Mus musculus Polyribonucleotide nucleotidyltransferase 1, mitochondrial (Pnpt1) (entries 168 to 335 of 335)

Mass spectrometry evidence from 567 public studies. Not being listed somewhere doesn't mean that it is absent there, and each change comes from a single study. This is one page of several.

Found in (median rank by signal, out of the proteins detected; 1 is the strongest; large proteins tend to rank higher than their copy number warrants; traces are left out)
- pancreatic cancer cells	#2700 of 7100 (1 study)
- calvaria	#2200 of 4600 (1 study)
- bone marrow	#2800 of 7600 (2 studies, 2700 to 2900)
- ventral tegmental area	#1800 of 3200 (1 study)
- spinal cord	#2400 of 5300 (2 studies, 2000 to 2700)
- T-cell blasts	#2100 of 4100 (1 study)
- AML12 cells	#2100 of 4100 (3 studies, 1900 to 2500)
- peritoneal exudate cells	#2300 of 4700 (1 study)
- natural killer cells	#2200 of 4600 (2 studies, 2100 to 2400)
- pancreas	#2800 of 7400 (2 studies, 2200 to 3400)
- brain	#2500 of 6000 (27 studies, middle half 1900 to 2900)
- tendon	#2000 of 3600 (1 study)
- gonadal white adipocytes	#2900 of 7600 (1 study)
- spinal cord macrophages	#3000 of 8400 (1 study)
- lineage-negative bone marrow cells	#2100 of 4000 (1 study)
- hypothalamus	#2600 of 6300 (5 studies, 2000 to 3600)
- skin fibroblasts	#2400 of 5400 (1 study)
- round spermatids	#2600 of 6100 (2 studies, 2100 to 3100)
- prefrontal cortex	#2600 of 5600 (4 studies, 2000 to 3000)
- glomeruli	#3400 of 9700 (1 study)
- primary hepatocytes	#2400 of 4900 (2 studies, 1600 to 3200)
- mini-oocytes	#2700 of 6000 (1 study)
- small cell lung cancer cells	#2600 of 5700 (1 study)
- podocytes	#2600 of 5500 (2 studies, 2200 to 2900)
- pelvis	#2700 of 6100 (1 study)
- cerebral cortex	#2900 of 6600 (9 studies, middle half 2000 to 4200)
- dentate gyrus	#2400 of 4700 (1 study)
- brain endothelial cells	#2500 of 4900 (4 studies, 1900 to 2900)
- mixed forebrain culture	#2000 of 3300 (1 study)
- tibialis anterior muscle	#1900 of 2800 (1 study)
- hippocampal neurons	#3000 of 7300 (2 studies, 2700 to 3300)
- cortical neurons (Mus musculus with West Nile virus)	#2500 of 4800 (1 study)
- aorta	#2500 of 4800 (1 study)
- striatum	#2800 of 6100 (6 studies, 1200 to 3200)
- liver sinusoidal endothelial cells	#2900 of 6500 (1 study)
- peritoneal mast cells	#2500 of 4700 (1 study)
- gastrocnemius muscle	#2200 of 3800 (4 studies, 1900 to 2700)
- cerebellum	#2900 of 6000 (6 studies, 1700 to 3400)
- neural stem cells	#2400 of 4000 (3 studies, 1200 to 3100)
- colon (Mus musculus with Citrobacter rodentium)	#2600 of 4700 (1 study)
- granulosa cells	#2100 of 3200 (1 study)
- forearm bone	#3000 of 6400 (1 study)
- femur	#2900 of 6200 (1 study)
- spleen T cells	#2200 of 3300 (1 study)
- retina	#3000 of 6100 (5 studies, 1800 to 3800)
- hippocampus	#2800 of 5200 (23 studies, middle half 2100 to 3000)
- Hoxb8 progenitor cells	#2600 of 4800 (1 study)
- olfactory bulb	#2800 of 5200 (2 studies, 2500 to 3100)
- full-grown oocytes	#2500 of 4200 (1 study)
- bone marrow monocytes	#2500 of 4100 (1 study)
- lung neutrophils	#2500 of 3800 (1 study)
- neural retina	#2900 of 5300 (1 study)
- cecum	#2600 of 4200 (1 study)
- cortical neurons	#3100 of 5800 (6 studies, 2100 to 4200)
- lung	#3200 of 6300 (15 studies, middle half 2400 to 3900)
- thymus	#3600 of 7800 (3 studies, 1600 to 4200)
- cortico-hippocampal neurons	#2600 of 4000 (1 study)
- submandibular gland	#2600 of 3900 (1 study)
- cardiac outflow tract	#3300 of 6200 (1 study)
- cultured hippocampal neurons	#2800 of 4400 (1 study)
- epididymal white adipose tissue	#3200 of 5500 (4 studies, 1800 to 3900)
- microglia	#3100 of 5200 (9 studies, middle half 1900 to 3400)
- primary neurons	#4100 of 9200 (1 study)
- glomerular endothelial cells	#2700 of 4000 (1 study)
- midbrain	#3300 of 5100 (1 study)
- paw skin	#4300 of 6900 (2 studies, 4100 to 4400)
- mammary xenograft tumor (Homo sapiens with Mus musculus)	#5500 of 8100 (1 study)

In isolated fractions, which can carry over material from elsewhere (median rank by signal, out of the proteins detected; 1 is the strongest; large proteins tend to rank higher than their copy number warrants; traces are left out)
- brown adipose tissue, mitochondria	#330 of 2900 (2 studies, 230 to 430)
- brown adipocytes, mitochondria	#360 of 3200 (1 study)
- embryonic fibroblasts, chromatin gradient fraction 4	#320 of 1900 (1 study)
- heart, mitochondria	#320 of 1300 (3 studies, 180 to 400)
- mesothelial cells, membranes	#690 of 6000 (1 study)
- embryonic stem cells, nucleus	#810 of 6700 (1 study)
- heart left ventricle, soluble fraction	#620 of 3800 (1 study)
- kidney, mitochondria	#400 of 1600 (1 study)
- liver, mitochondria	#450 of 2000 (3 studies, 260 to 690)
- heart, decellularized extracellular matrix	#630 of 2600 (1 study)
- embryonic stem cells, nuclear extract	#740 of 3200 (2 studies, 510 to 980)
- heart, membranes	#910 of 4900 (1 study)
- primary hepatocytes, insoluble fraction	#620 of 2200 (1 study)
- cerebral cortex, synaptoneurosomes	#1300 of 8600 (1 study)
- small intestinal epithelial cells, membranes	#1200 of 6400 (1 study)
- brain, mitochondria	#830 of 3100 (1 study)
- cerebral cortex, synaptosomes	#1100 of 4800 (1 study)
- bone marrow, membranes	#1500 of 8500 (1 study)
- liver, cytoplasm	#1300 of 6600 (1 study)
- hippocampus, synaptosomes	#1100 of 4800 (1 study)
- C2C12 cells, cytoplasm	#2000 of 6900 (1 study)

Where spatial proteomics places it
- mitochondrion	cortical neurons, liver, E14TG2a cells

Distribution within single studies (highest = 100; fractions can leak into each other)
- left ventricle 100, right ventricle 89, left atrium 55, right atrium 46
- kidney 100, lung 24, spleen 16, thymus 16
- BV-2 cells 100, cultured microglia 57, microglia 14
- heart 100, small intestine 73, skeletal muscle 51, large intestine 49, down to lung 22
- sciatic nerve 100, dorsal spinal cord 48, dorsal root ganglion 44, paw skin 15
- fractions of 4T1 cells: motile vesicles 100, blebbisomes 40, 2800 g pellet 18, large extracellular vesicles 5, down to small extracellular vesicles 1

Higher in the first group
- primary B cells from mouse lymph nodes, activated in culture | LPS + IL-4 stimulation vs naive | 1.8x (n=3)
- splenic CD23+ B cells from mice, purified and stimulated in vitro | TLR9 ligand added vs none, in wild-type B cells stimulated with anti-IgM and anti-CD40 | 1.3x (n=4)
- splenic CD23+ B cells from mice, purified and stimulated in vitro | TLR9 ligand added vs none, in Rock1 knockout B cells stimulated with anti-IgM and anti-CD40 | 1.4x (n=4)
- B cells purified from lymph nodes of adult C57BL/6 mice | anti-IgM + anti-CD40 (40 h) vs naive | 1.6x (n=3)
- B cells purified from lymph nodes of adult C57BL/6 mice | anti-IgM + anti-CD40 + IL-4 (40 h) vs naive | 1.6x (n=3)
- biceps femoris muscle of young mice | voluntary wheel running vs sedentary, male mice at ZT4 | 1.7x (n=3)
- single pre-implantation mouse embryos | FOXO inhibitor vs none, both under mTOR inhibitor for 5 days | 1.5x (n=4)
- flow-sorted bone marrow neutrophils of adult mice | Candida albicans infection (5 days) vs PBS injection | 4.9x (n=3)
- brown adipose tissue of mice | 12 weeks high-fat diet vs chow diet, in wild type | 2.4x (n=4)
- primary CD4+ T cells from mice transduced with an empty vector | CD3/CD28 activation for 24 h vs non-stimulated, empty vector | 1.5x (n=4)
- primary CD4+ T cells from mice transduced with an empty vector | CD3/CD28 activation for 48 h vs non-stimulated, empty vector | 1.8x (n=4)
- CD8+ T cells from wild-type mice | CD3/CD28 stimulation for 48 h vs not stimulated, Foxk1 knockout | 1.5x (n=4)
- mouse embryonic fibroblasts and early iPSC colonies during reprogramming with Yamanaka factors | CYLD-deficient vs wild-type, day 3 of reprogramming | 1.5x (n=3)
- mouse embryonic fibroblasts and early iPSC colonies during reprogramming with Yamanaka factors | CYLD-deficient vs wild-type, day 4 of reprogramming | 1.9x (n=3)
- mouse embryonic fibroblasts and early iPSC colonies during reprogramming with Yamanaka factors | day 3 vs day 0 of reprogramming, wild-type | 1.8x (n=3)
- immortalized mouse embryonic fibroblasts | Lonp1 siRNA knockdown (48 h) vs non-targeting siRNA | 1.7x (n=3)
- immortalized mouse embryonic fibroblasts | Clpp knockout plus Lonp1 knockdown vs control | 1.5x (n=3)
- gastrocnemius muscle of adult male mice | COX10 knockout vs wild type | 1.6x (n=3)
- ultrapure mitochondria isolated from hearts of 17-week-old mice | Ssbp1 knockout vs control | 1.4x (n=5)
- Percoll-purified mitochondria from hearts of mice | Polrmt knockout vs control | 1.6x (n=9)
- Percoll-purified mitochondria from hearts of mice | Mterf4 knockout vs control | 1.6x (n=4)
- J774.2 mouse macrophage cells | Mycobacterium tuberculosis infection (MOI 5, 24 h) vs uninfected | 1.7x (n=3)
- kidney of C57BL/6J mice | 4 weeks vs 1 week of age | 1.8x (n=10)
- mitochondria isolated from liver of adult C3H/HeJ mice | DEN-induced tumor vs saline-treated liver | 1.7x (n=8)
- liver of mice | HPRT1 DsiRNA lipid nanoparticles vs no lipid nanoparticles, wild type | 2.1x (n=3)
- liver of mice | HPRT1 DsiRNA lipid nanoparticles vs no lipid nanoparticles, LDLR knockout | 1.6x (n=3)
- liver of mice | liver-specific Lonp1 knockout vs wild type | 1.7x (n=3)
- macrophages differentiated in culture from mouse Hoxb8 progenitors with M-CSF | LPS (100 ng/ml, 24 h) vs untrained | 1.5x (n=4)
- macrophages differentiated in culture from mouse Hoxb8 progenitors with M-CSF | poly(I:C) (10 µg/ml, 24 h) vs untrained | 1.7x (n=4)
- allograft tumors of mouse melanoma cells grown in C57BL/6 mice | Ndufs4 knockout vs non-targeting control | 1.6x (n=4)
- subcutaneous white adipose tissue of male C57BL/6J mice | cold (5 °C) vs thermoneutral (30 °C), 3 weeks | 1.9x (n=5)

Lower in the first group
- primary B cells from mouse lymph nodes, activated in culture | rapamycin vs no rapamycin, both with anti-IgM + anti-CD40 + IL-4 | 1.7x (n=3)
- mouse C3H10T1/2 cells | Acly shRNA knockdown vs control | 1.5x (n=3)
- in vitro activated cytotoxic T lymphocytes from mouse, maintained in IL-2 | Usp30 knockout vs wild type, IL-2 maintained | 3.3x (n=4)
- in vitro activated cytotoxic T lymphocytes from mouse, maintained in IL-2 | Usp30 knockout vs wild type, both restimulated with anti-CD3 for 4.5 h | 2.9x (n=4)
- in vitro activated cytotoxic T lymphocytes from mouse, maintained in IL-2 | Usp30 knockout vs wild type, both restimulated with anti-CD3 for 4.5 h plus cycloheximide | 2.7x (n=4)
- mouse E14Tg2a embryonic stem cells | serum/LIF steady state vs 2iL ground state | 1.6x (n=3)
- immortalized bone-marrow-derived macrophages from mice | Pam3CSK4 (100 ng/mL, 6 h) vs untreated | 1.8x (n=3)
- immortalized bone-marrow-derived macrophages from mice | extracellular Kdo2-lipid A (1 ng/mL, 24 h) vs untreated | 1.7x (n=3)
- immortalized bone-marrow-derived macrophages from mice | Pam3CSK4 priming then transfected lipid IVa vs untreated | 2.1x (n=3)
- inguinal white adipose tissue of adult male C57BL/6J mice | high-fat diet-induced obesity vs chow-fed control | 2.1x (n=5)
- liver of C57BL/6N-background mice | Apc/Smad4 intestinal cancer cachexia vs wild-type littermates, females | 1.4x (n=2)
- mouse NIH-3T3 fibroblasts | valinomycin vs vehicle | quantified only in DMSO control (n=3)
- sorted male germ cells from mouse testis | round spermatids vs late diplotene spermatocytes | 1.8x (n=3)

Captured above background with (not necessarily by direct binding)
- APEX2 proximity-labelling streptavidin pull-downs from mouse C2C12 myoblasts | Twinkle-APEX2 vs empty vector | quantified only in Twinkle-APEX2 (n=3)
- APEX2 proximity-labelling streptavidin pull-downs from mouse C2C12 myoblasts | Twinkle-K320E-APEX2 vs empty vector | quantified only in K320E-APEX2 (n=3)
- streptavidin pull-downs of TurboID-biotinylated proteins from hippocampus-cortex of adult C57BL/6J mice expressing TurboID in neurons after 5 days of biotin in drinking water | BIN1 isoform 1-TurboID vs cytosolic TurboID proximity labeling | 2.8x (n=9)
- co-immunoprecipitations from mouse N2A cells expressing HA-tagged human SFPQ variants or empty vector | wild-type SFPQ pull-down vs empty vector | 3.2x (n=4)
- co-immunoprecipitations from mouse N2A cells expressing HA-tagged human SFPQ variants or empty vector | altSFPQ pull-down vs empty vector | 2.5x (n=4)
- co-immunoprecipitations from mouse N2A cells expressing HA-tagged human SFPQ variants or empty vector | NLS-truncated SFPQ pull-down vs empty vector | 2.8x (n=4)
- co-immunoprecipitations from mouse N2A cells expressing HA-tagged human SFPQ variants or empty vector | wild-type SFPQ pull-down vs empty vector, both under oxidative stress | 2.3x (n=4)
- co-immunoprecipitations from mouse N2A cells expressing HA-tagged human SFPQ variants or empty vector | NLS-truncated SFPQ pull-down vs empty vector, both under oxidative stress | 2.2x (n=4)
- streptavidin pull-downs of TurboID-biotinylated proteins from mouse N2a neuroblastoma cells stably expressing TurboID, labelled with 50 µM biotin for 30 min | BIN1 isoform 1-TurboID vs cytosolic TurboID proximity labeling | 5.4x (n=3)
- antibody-guided proximity-labeling pull-downs from mouse RAW264.7 macrophage cells | SSBP1 antibody vs PABPC1 antibody | 2.9x (n=3)
- sciatic nerve axoplasm of mice, pulled down with biotinylated RNA | B2 SINE 3' fragment RNA pull-down vs biotin-only pull-down | 2.3x (n=3)

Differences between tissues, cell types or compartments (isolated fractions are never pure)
- extracellular vesicles from mouse 4T1 breast cancer cells | MoVes vs small EVs | 120x higher (n=3)
- extracellular vesicles from mouse 4T1 breast cancer cells | MoVes vs large EVs | 18x higher (n=3)
- Mus musculus mitochondria | heart vs skeletal muscle mitochondria, fed | 2.1x higher (n=5)
- Mus musculus mitochondria | kidney vs liver | 1.8x higher (n=5)
- Mus musculus | kidney vs brain | 1.5x higher (n=2)
- Mus musculus | kidney vs brain | 1.4x higher (n=2)
- Mus musculus nuclear extract | kidney vs liver, ZT4 | 2x lower (n=3)
- heart tissue of mice | left atrium vs left ventricle | 1.8x lower (n=3)
- Mus musculus mitochondria | liver vs heart | 1.6x lower (n=5)
- Mus musculus | liver vs brain | 1.5x higher (n=2)
- Mus musculus | lung vs kidney | 4.8x lower (n=3)
- Mus musculus nuclear extract | lung vs liver, ZT7 | 2x lower (n=3)
- Mus musculus nuclear extract | lung vs liver, ZT10 | 4.1x lower (n=3)
- mouse neural stem cells | nucleus vs cytosol | 1.8x higher (n=4)
- Mus musculus | preCFU-E vs preMegE, both wild type | 1.5x higher (n=3)
- heart tissue of mice | right atrium vs right ventricle | 1.9x lower (n=3)
- Mus musculus | epithelial cell-enriched fraction vs whole jejunum tissue | 2x higher (n=9)